## Alpha-actinin-2 (ACTN2), Homo sapiens

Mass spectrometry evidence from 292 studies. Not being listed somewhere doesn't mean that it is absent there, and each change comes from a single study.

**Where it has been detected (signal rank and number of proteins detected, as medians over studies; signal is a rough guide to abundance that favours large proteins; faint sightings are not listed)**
* left ventricle: #5 of 5000 (5 studies, 5 to 210)
* left atrial appendage: #6 of 2200 (1 study)
* heart left ventricle: #8 of 3100 (5 studies, 4 to 110)
* skeletal muscle fibers: #7 of 2200 (7 studies, 5 to 34)
* interventricular septum: #13 of 5400 (1 study)
* myocardium: #10 of 2800 (1 study)
* soleus muscle: #16 of 4700 (2 studies, 3 to 28)
* skeletal muscle: #14 of 2100 (17 studies, middle half 12 to 21)
* type 1 skeletal muscle fibers: #15 of 1900 (1 study)
* cardiac organoids: #26 of 5200 (2 studies, 15 to 37)
* heart: #20 of 2400 (6 studies, 13 to 670)
* type 2 skeletal muscle fibers: #19 of 1900 (1 study)
* iPSC-derived cardiomyocytes: #33 of 4600 (8 studies, middle half 10 to 250)
* right atrial appendage: #36 of 3900 (1 study)
* muscle-tendon tissue: #35 of 3000 (1 study)
* iPSC-derived cardioids: #53 of 4600 (1 study)
* stem cell-derived cardiomyocyte aggregates: #99 of 4000 (1 study)
* right atrium: #130 of 5200 (2 studies, 88 to 170)
* cardiac microtissue: #110 of 3300 (1 study)
* premotor cortex: #130 of 3700 (1 study)
* left ventricle myocardium: #120 of 2700 (3 studies, 10 to 380)
* anus: #130 of 2600 (1 study)
* SiHa cells: #97 of 1400 (1 study)
* left atrium: #200 of 5300 (1 study)
* tonsil: #140 of 2200 (1 study)
* endometrium: #220 of 4000 (1 study)
* trophectoderm-like cells: #340 of 8600 (1 study)
* oral squamous cell carcinoma tissue: #160 of 1700 (1 study)
* pancreatic cancer cells: #330 of 6300 (1 study)
* appendix: #190 of 2000 (1 study)
* placenta: #210 of 2500 (1 study)
* trigeminal ganglion: #220 of 2300 (1 study)
* anterior lens capsule: #340 of 5500 (1 study)
* iPSC-derived astrocytes: #400 of 6800 (2 studies, 390 to 410)
* thyroid gland: #300 of 4000 (1 study)
* iPSC-derived neural stem cells (Homo sapiens with Zika virus): #190 of 1500 (1 study)
* iPSC-derived neural stem cells (Homo sapiens with Dengue virus): #200 of 1500 (1 study)
* entorhinal cortex: #360 of 4800 (1 study)
* iPSC-derived cardiac cells: #450 of 6800 (1 study)
* perirhinal cortex: #380 of 4900 (1 study)
* seminal vesicle: #240 of 1800 (1 study)
* iPSC-derived neural stem cells: #230 of 1500 (1 study)
* prefrontal cortex: #430 of 5000 (2 studies, 290 to 560)
* ovary: #290 of 2300 (1 study)
* skeletal muscle interstitial fluid: #130 of 380 (1 study)
* oral squamous cell carcinoma: #440 of 4600 (1 study)
* mitral valve: #280 of 1900 (2 studies, 220 to 340)
* CA1 region of hippocampus: #480 of 5300 (1 study)
* temporal cortex: #460 of 4800 (2 studies, 360 to 570)
* Merkel cell carcinoma xenograft tumor (Homo sapiens with Mus musculus): #730 of 11000 (1 study)
* outer annulus fibrosus: #280 of 1500 (1 study)
* prostate: #500 of 4700 (2 studies, 300 to 690)
* urinary bladder: #290 of 1600 (1 study)
* right ventricle myocardium: #390 of 2600 (1 study)
* temporal lobe: #480 of 3800 (1 study)
* cerebral cortex: #580 of 5500 (5 studies, 370 to 1500)
* colorectal tumor: #740 of 8000 (2 studies, 550 to 920)
* frontal cortex: #530 of 3700 (5 studies, 280 to 900)
* midbrain organoids: #730 of 6300 (1 study)
* thyroid: #440 of 2200 (1 study)
* nucleus pulposus: #280 of 830 (1 study)
* adrenal gland: #680 of 4900 (2 studies, 250 to 1100)
* carotid artery: #450 of 2200 (1 study)
* sural nerve: #300 of 920 (1 study)
* C-33 A cells: #360 of 1400 (1 study)
* meninges: #480 of 2400 (1 study)
* colon goblet cells: #810 of 6800 (1 study)
* BT-474 cells: #890 of 8000 (2 studies, 860 to 930)
* NP/inner annulus fibrosus: #320 of 990 (1 study)
* IMR-90 cells: #870 of 7500 (1 study)
* parietal cortex: #640 of 3700 (1 study)
* occipital cortex: #650 of 3800 (1 study)
* MO3.13 cells: #390 of 1300 (2 studies, 250 to 520)
* blood neutrophils: #710 of 4100 (5 studies, 430 to 3200)
* prostate cancer cells: #1100 of 9600 (1 study)
* hippocampus: #740 of 4200 (3 studies, 650 to 1200)
* platelets: #640 of 3100 (2 studies, 300 to 980)
* MCF7-TR cells: #420 of 1300 (1 study)
* patient-derived tumoroids: #960 of 6600 (1 study)
* skull bone marrow: #800 of 4300 (1 study)
* dental pulp stem cells: #820 of 4400 (1 study)
* surgical drain fluid: #510 of 1700 (1 study)
* colon organoids: #1100 of 7500 (1 study)
* drain fluid: #480 of 1500 (1 study)
* testis: #570 of 2000 (1 study)
* chorionic villi: #500 of 1500 (1 study)
* decidua: #570 of 1900 (1 study)
* dorsolateral prefrontal cortex: #700 of 2800 (1 study)
* carotid atherosclerotic plaque: #890 of 4400 (1 study)
* keratinocytes: #810 of 3700 (2 studies, 670 to 960)
* brain organoids (Homo sapiens with Oropouche virus): #970 of 5200 (1 study)
* SK-MEL-147 cells: #1200 of 8000 (1 study)
* inner annulus fibrosus: #440 of 970 (1 study)
* SW620 cells: #1200 of 7200 (2 studies, 910 to 1500)
* brain: #1000 of 4700 (5 studies, 540 to 1400)
* iPSC-derived myoblasts: #1100 of 5700 (1 study)
* neuroepithelial stem cells: #860 of 3200 (1 study)
* tumor interstitial fluid: #720 of 2200 (1 study)
* EGI-1 cells: #1200 of 5800 (1 study)
* MV4-11 cells: #1400 of 8100 (2 studies, 830 to 1900)
* Mast97 cells: #1400 of 8700 (1 study)
* white matter: #780 of 2500 (4 studies, 200 to 2400)
* hCMEC/D3 cells: #1200 of 5500 (2 studies, 870 to 1400)
* metastatic pancreatic ductal adenocarcinoma tumor: #1300 of 7000 (1 study)
* motor cortex: #880 of 3000 (1 study)
* KCNR cells: #1500 of 8700 (1 study)
* middle temporal gyrus: #910 of 3200 (1 study)
* MAST109 cells: #1500 of 8700 (1 study)
* 786-O cells: #670 of 1600 (1 study)
* SQ20B cells: #950 of 3200 (1 study)
* hippocampal graft (Homo sapiens with Mus musculus): #1500 of 7600 (1 study)
* sensorimotor cortex: #990 of 3200 (1 study)
* feces (microbial community with Homo sapiens): #960 of 3000 (1 study)
* RPMI 8226 cells: #710 of 1600 (1 study)
* HUVEC: #1500 of 6800 (2 studies, 81 to 2900)
* gingival crevicular fluid: #550 of 880 (1 study)
* Huh7 xenograft tumor (Homo sapiens with Mus musculus): #1200 of 4400 (1 study)
* JSQ-3 cells: #1100 of 3300 (1 study)
* RH36 cells: #1200 of 4300 (1 study)
* SK-MEL-2 cells: #1700 of 8000 (1 study)
* BLM cells: #1700 of 7700 (1 study)
* HepG2 cells: #1600 of 7300 (7 studies, 860 to 5500)
* skeletal muscle organoids: #580 of 920 (1 study)
* breast tumor: #1300 of 4700 (2 studies, 940 to 1700)
* epidermal keratinocytes: #1200 of 3400 (2 studies, 1000 to 1300)
* pelvis: #1500 of 5400 (1 study)
* head and neck squamous cell carcinoma tumor: #1900 of 9200 (1 study)
* tear fluid: #1000 of 2400 (2 studies, 490 to 1500)
* dentate gyrus: #1400 of 4900 (1 study)
* PANC-1 cells: #1800 of 7500 (2 studies, 480 to 3100)
* Caco-2 cells: #1800 of 7100 (2 studies, 660 to 2800)
* vertebra: #1600 of 5700 (1 study)
* occipital artery: #1400 of 4200 (1 study)
* Huh7 cells (Homo sapiens with SARS coronavirus): #1700 of 6500 (1 study)
* A431 cells: #1700 of 6200 (2 studies, 1600 to 1800)
* vertebra bone marrow: #1600 of 5400 (1 study)
* medulla oblongata: #1200 of 2900 (1 study)
* gingival fibroblasts (Homo sapiens with Human alphaherpesvirus 1): #1700 of 5200 (1 study)
* intervertebral disc: #860 of 1400 (1 study)
* brain microvascular endothelial cells: #1600 of 4900 (3 studies, 530 to 2200)
* cholangiocytes: #2000 of 7500 (1 study)
* lung: #2000 of 6600 (2 studies, 240 to 3700)
* cerebral organoids: #1900 of 6100 (3 studies, 790 to 2900)
* skull: #1600 of 4200 (2 studies, 1400 to 1800)
* substantia nigra: #1800 of 5000 (2 studies, 1400 to 2200)
* olfactory bulb: #1400 of 3000 (2 studies, 990 to 1800)
* LPS141 cells: #2300 of 8200 (1 study)
* SH-SY5Y cells: #2300 of 8100 (4 studies, 1400 to 5800)
* T-REx-293 cells: #2400 of 8900 (1 study)
* NCI-H1975 cells: #2300 of 7900 (1 study)
* thoracic aorta: #2100 of 6800 (1 study)
* femoral artery: #1600 of 3600 (1 study)
* myotubes: #1600 of 3700 (2 studies, 95 to 3100)
* cortical organoids: #1800 of 4700 (2 studies, 1500 to 2100)
* pelvis bone marrow: #2000 of 5500 (1 study)
* ReN-derived astrocytes: #1300 of 2300 (1 study)
* SW1463 cells: #2600 of 8600 (1 study)
* transplanted colon organoids: #1900 of 4700 (1 study)
* SEM cells: #2500 of 8100 (1 study)
* SCC61 cells: #1600 of 3300 (1 study)
* choroid plexus organoids: #2300 of 6300 (1 study)
* MDA-MB-231 cells: #2600 of 7700 (5 studies, 300 to 3800)
* iPSC-derived neurons: #2600 of 7600 (2 studies, 1800 to 3400)
* BE(2)-C cells: #2600 of 7400 (1 study)
* medulloblastoma: #2600 of 7700 (2 studies, 860 to 4400)
* Caco-2 cells (Homo sapiens with Severe acute respiratory syndrome coronavirus 2): #2700 of 7400 (1 study)
* visceral adipose tissue: #1600 of 2500 (1 study)
* MCF10A cells: #2600 of 6800 (2 studies, 1600 to 3700)
* skeletal muscle myotubes: #1900 of 3400 (2 studies, 1600 to 2100)
* differentiated neurons: #1800 of 3200 (1 study)
* melanoma: #2700 of 7300 (1 study)
* Calu-3 cells: #2800 of 7400 (1 study)
* subcutaneous adipose tissue: #2100 of 3900 (1 study)
* NCI-H2030 cells: #3000 of 7900 (1 study)
* OCI cells: #1900 of 2900 (1 study)
* differentiated neural progenitor cells: #2700 of 5900 (1 study)
* T cells: #2400 of 4400 (3 studies, 570 to 2500)
* PC-3 cells: #2700 of 5800 (2 studies, 2000 to 3500)
* MIA PaCa-2 cells: #3000 of 6800 (3 studies, 200 to 4400)
* lymphoma cell lines: #3500 of 9100 (1 study)
* Calu-3 cells (Homo sapiens with Severe acute respiratory syndrome coronavirus 2): #3300 of 7500 (2 studies, 1900 to 4700)
* Ewing sarcoma cells: #3300 of 7300 (1 study)
* temporal artery: #2600 of 4200 (1 study)
* AGS cells: #2900 of 5300 (3 studies, 2600 to 3700)
* SCaBER cells: #3000 of 5400 (1 study)
* induced pluripotent stem cells: #3700 of 8100 (3 studies, 1300 to 3800)
* lung microvascular endothelial cells: #2900 of 4600 (1 study)
* cancer cell lines: #3600 of 7300 (1 study)
* kidney tubules: #3100 of 5000 (1 study)
* iPSC-derived cortical neurons: #3000 of 4600 (1 study)
* Ewing sarcoma xenograft tumors (Homo sapiens with Mus musculus): #3400 of 5600 (1 study)
* glioblastoma: #4100 of 8300 (2 studies, 1900 to 6400)
* DU145 cells: #3600 of 6000 (1 study)
* municipal wastewater influent (microbial community with Homo sapiens): #4400 of 9000 (1 study)
* medulloblastoma tumor: #4500 of 8300 (1 study)
* PEO1 cells: #4000 of 6300 (1 study)
* A549 cells (Homo sapiens with Influenza B virus): #3700 of 5300 (1 study)
* OV231 cells: #4500 of 7200 (1 study)
* HCT116 cells: #4300 of 6700 (3 studies, 1400 to 4600)
* cervical squamous cell carcinoma cells: #4400 of 6300 (1 study)
* Jurkat cells: #5000 of 7500 (1 study)

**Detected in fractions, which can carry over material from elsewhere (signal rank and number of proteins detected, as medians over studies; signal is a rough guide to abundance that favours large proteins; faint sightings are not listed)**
* skeletal muscle, mitochondria-enriched fraction: #10 of 1100 (1 study)
* myotubes, culture medium: #120 of 2500 (1 study)
* left ventricle, extracellular matrix: #36 of 190 (1 study)
* H69AR cells, membranes: #100 of 830 (1 study)
* prefrontal cortex, small extracellular vesicles: #75 of 440 (1 study)
* angular gyrus, Sarkosyl-soluble fraction: #280 of 4000 (1 study)
* cerebral cortex, synaptoneurosomes: #330 of 5400 (1 study)
* A549 cells, late endosomes (Homo sapiens with Influenza A virus): #620 of 7200 (1 study)
* angular gyrus, sarkosyl-insoluble fraction: #660 of 7500 (1 study)
* cerebral cortex, microvessels: #720 of 6100 (1 study)
* HEK293F cells, nucleus: #780 of 5100 (1 study)
* blood plasma, depleted of abundant proteins: #550 of 2200 (1 study)
* middle frontal gyrus, membranes: #500 of 1700 (1 study)
* foreskin fibroblasts, cytoplasm: #970 of 5900 (1 study)
* U2OS cells, microtubule-enriched residue: #830 of 2800 (1 study)
* foreskin fibroblasts, nucleus: #1100 of 4500 (1 study)
* HEK293 cells, soluble fraction: #1200 of 4300 (1 study)
* A549 cells, early endosomes (Homo sapiens with Influenza A virus): #2000 of 7400 (1 study)

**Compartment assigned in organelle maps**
* cytosol: SGBS adipocytes, SGBS preadipocytes, A549 cells

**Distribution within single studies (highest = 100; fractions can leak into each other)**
* HCC1143 cells 100, BT-20 cells 64, HCC38 cells 55, CAL-51 cells 53, down to T47D cells 33
* SK-MEL-1 cells 100, RPMI-7951 cells 84, A375 cells 71, G-361 cells 55, down to SK-MEL-3 cells 44
* SK-MEL-147 cells 100, NCI-H1975 cells 97, MCF7 cells 90, LPS141 cells 78, down to Jurkat cells 15
* fractions of neural stem cells: nucleus 100, cytosol 26, whole 24
* fractions of HEK293T cells: whole 100, microsomes 65, REEP5-positive ER membrane vesicles 34

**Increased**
* SARS-CoV-2 infection (24 h) vs mock [human Calu-3 cells]: 2.1-fold (n=3)
* cortical organoids (IDMA medium) vs undifferentiated iPSCs [10-week cortical organoids differentiated from human induced pluripotent stem cells vs human induced pluripotent stem cells (UCLiOO017-A-1 line)]: quantified only in IDMA organoid (n=3)
* cortical organoids (BrainPhys medium) vs undifferentiated iPSCs [10-week cortical organoids differentiated from human induced pluripotent stem cells vs human induced pluripotent stem cells (UCLiOO017-A-1 line)]: quantified only in BrainPhys organoid (n=3)
* 90 days of differentiation vs undifferentiated stem cells [human neocortex-derived neuroepithelial stem cell cultures]: 2.7-fold (n=3)
* testosterone, follistatin and myokine cocktail combined vs untreated [human embryonic stem cell-derived skeletal muscle myotubes (GENEA016 line) differentiated in culture]: 1.7-fold (n=3)
* follistatin vs untreated [human embryonic stem cell-derived skeletal muscle myotubes (GENEA016 line) differentiated in culture]: 2.3-fold (n=3)
* iPSC 201B7 vs parental dermal fibroblasts [human induced pluripotent stem cells 201B7 vs human dermal fibroblasts HDF1388 in culture]: quantified only in iPSC (n=3)
* aneurysm tissue without thrombus vs control aorta [infrarenal abdominal aorta tissue from human adults]: 4-fold (n=5)
* day 60 vs day 5 of maturation, wild type [human iPSC-derived cardiomyocytes]: 17-fold (n=3)
* day 60 vs day 5 of maturation, cTnC D65A mutant [human iPSC-derived cardiomyocytes]: 7.8-fold (n=3)
* day 17 of differentiation vs day 0 [human induced pluripotent stem cells differentiated into keratinocytes in culture]: 5.6-fold (n=5)
* day 11 of differentiation vs day 0 iPSCs [human Ff-I01 iPSCs differentiated into hepatocyte-like cells in 2D culture]: 3.3-fold (n=3)
* day 13 of differentiation vs day 0 iPSCs [human Ff-I01 iPSCs differentiated into hepatocyte-like cells in 2D culture]: 5.9-fold (n=3)
* day 17 of differentiation vs day 0 iPSCs [human Ff-I01 iPSCs differentiated into hepatocyte-like cells in 2D culture]: 50-fold (n=2)
* day 21 of differentiation vs day 0 iPSCs [human Ff-I01 iPSCs differentiated into hepatocyte-like cells in 2D culture]: 37-fold (n=3)
* MYLIP knockdown vs non-targeting control [lysosomes isolated by Lyso-IP from human K562 CRISPRi cells (total lysosomal extract)]: 1.3-fold (n=3)
* palbociclib (7 days) vs DMSO [serum-free culture medium of human MDA-MB-231 breast cancer cells]: 1.7-fold (n=3)
* doxycycline-induced EWSR1-FLI1 knockdown vs untreated [human MHH-ES-1 Ewing sarcoma cells with doxycycline-inducible EWSR1-FLI1 shRNA]: 1.7-fold (n=3)
* PMA (96 h) vs untreated [human MO3.13 oligodendroglial cell line]: quantified only in PMA 96 h (n=3)
* PMA vs untreated [human MO3.13 oligodendroglial cell line]: 120-fold (n=3)
* IGF1 supplementation vs none, day 3 of differentiation [primary human myotubes differentiated in culture from skeletal muscle myoblasts in serum-free medium]: 2.8-fold (n=4)
* day 10 vs day 1 of differentiation, without IGF1 [primary human myotubes differentiated in culture from skeletal muscle myoblasts in serum-free medium]: 39-fold (n=4)
* day 10 vs day 1 of differentiation, with IGF1 [primary human myotubes differentiated in culture from skeletal muscle myoblasts in serum-free medium]: 29-fold (n=4)
* STAU1 knockdown vs control [human RD embryonal rhabdomyosarcoma cells]: 35-fold (n=3)
* 48 h after enzymatic dissociation vs undissociated monolayer [human induced pluripotent stem cell-derived retinal pigment epithelium monolayers]: 1.3-fold (n=3)
* sham-irradiated cultures at 7 days vs 1 day [3D aggregates of human embryonic stem cell-derived cardiomyocytes (H9 line), 60 days old]: 1.7-fold (n=5)
* Sertoli cell only syndrome vs obstructive azoospermia with normal spermatogenesis [formalin-fixed paraffin-embedded testis biopsies from men with azoospermia]: 1.6-fold (n=9)
* temozolomide for 6 days vs untreated [human U251 glioblastoma cells under continuous temozolomide treatment]: 2.1-fold (n=5)
* temozolomide for 10 days vs untreated [human U251 glioblastoma cells under continuous temozolomide treatment]: 1.7-fold (n=5)
* aging vs control [human WI-38 fibroblast cells]: 2.3-fold

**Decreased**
* 22Rv1 prostate cancer cells vs benign RWPE-1 cells, both in MEM [human 22Rv1 prostate cancer cells vs human RWPE-1 benign prostate epithelial cells]: quantified only in RWPE-1 MEM (n=3)
* 120 days of differentiation vs undifferentiated stem cells [human neocortex-derived neuroepithelial stem cell cultures]: 1.8-fold (n=2)
* Ngn2-induced neurons (18 days) vs hiPSCs [human hiPSC-derived Ngn2-induced neurons vs human hiPSCs]: 1.8-fold (n=2)
* ATP6V1E1 knockdown vs non-targeting control [lysosomes isolated by Lyso-IP from human K562 CRISPRi cells (total lysosomal extract)]: 2.6-fold (n=3)
* LNCaP prostate cancer cells vs benign RWPE-1 cells, both in MEM [human LNCaP prostate cancer cells vs human RWPE-1 benign prostate epithelial cells]: quantified only in RWPE-1 MEM (n=3)
* PC3 prostate cancer cells vs benign RWPE-1 cells, both in MEM [human PC3 prostate cancer cells vs human RWPE-1 benign prostate epithelial cells]: quantified only in RWPE-1 MEM (n=3)
* hypoxia (1% O2, 24 h) vs normoxia (20% O2, 24 h) [primary proximal tubular epithelial cells cultured from human kidney]: 1.3-fold (n=3)
* SW620 vs SW480 cells [human SW620 colorectal adenocarcinoma cells vs human SW480 colorectal adenocarcinoma cells]: 1.5-fold (n=3)
* chronic vs acute stimulation at day 6 [in vitro stimulated primary human T cells]: 2.2-fold (n=3)
* chronic vs acute stimulation at day 8 [in vitro stimulated primary human T cells]: 3.3-fold (n=3)
* semantic dementia vs non-demented controls [laser-microdissected grey matter of temporal cortex from human post-mortem brain]: 2-fold (n=22)
* early-onset Alzheimer's disease vs age-matched cognitively unimpaired younger controls [post-mortem middle temporal lobe grey matter from human donors]: 2.1-fold (n=11)
* late-onset Alzheimer's disease vs age-matched cognitively unimpaired older controls [post-mortem middle temporal lobe grey matter from human donors]: 1.6-fold (n=31)
* stage T2-T3 grade 3 vs stage Ta grade 1 tumours [urothelial bladder cancer tissue from patients]: 1.6-fold (n=6)

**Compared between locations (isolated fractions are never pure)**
* anion exchange late peak vs protein extract [guanidine-HCl extracts of thoracic aortic aneurysm tissue from patients]: 4.4-fold higher (n=3)
* anion exchange early peak vs protein extract [guanidine-HCl extracts of thoracic aortic aneurysm tissue from patients]: 12-fold higher (n=3)
* nuclear fraction vs cytoplasmic fraction [Homo sapiens HEK293F cells]: 4.6-fold higher (n=4)
* microsomes vs cell lysate [human HEK293T cells expressing cleavable epitope-tagged REEP5]: 1.6-fold lower (n=3)
* microsomes vs cell lysate [human HEK293T cells expressing cleavable epitope-tagged SEC61b]: 1.4-fold lower (n=3)
* blood vessels vs alveoli [laser-microdissected formalin-fixed paraffin-embedded lung sections from people with idiopathic pulmonary fibrosis]: 3.2-fold higher (n=3)
* nucleus vs whole cell input [human neural stem cells]: 3.4-fold higher (n=4)
* nucleus vs cytosol [human neural stem cells]: 3.6-fold higher (n=4)
* white matter vs cortex in control brain [laser-microdissected formalin-fixed post-mortem human brain tissue]: 37-fold lower (n=3)

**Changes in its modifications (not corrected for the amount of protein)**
* K409 ubiquitylation (GlyGly on lysine) (P35609): atrial fibrillation vs sinus rhythm [left atrial appendage tissue of patients undergoing cardiac valve surgery]: 1.5-fold higher (n=3)
* K523 ubiquitylation (GlyGly on lysine) (P35609): atrial fibrillation vs sinus rhythm [left atrial appendage tissue of patients undergoing cardiac valve surgery]: 1.8-fold lower (n=3)
* S411 phosphorylation (P35609): advanced heart failure vs non-failing control [left ventricle myocardium of adult humans]: 2.3-fold lower (n=8)
* S433 phosphorylation (P35609): advanced heart failure vs non-failing control [left ventricle myocardium of adult humans]: 1.8-fold higher (n=8)
* S595 phosphorylation (P35609): advanced heart failure vs non-failing control [left ventricle myocardium of adult humans]: 2.4-fold lower (n=8)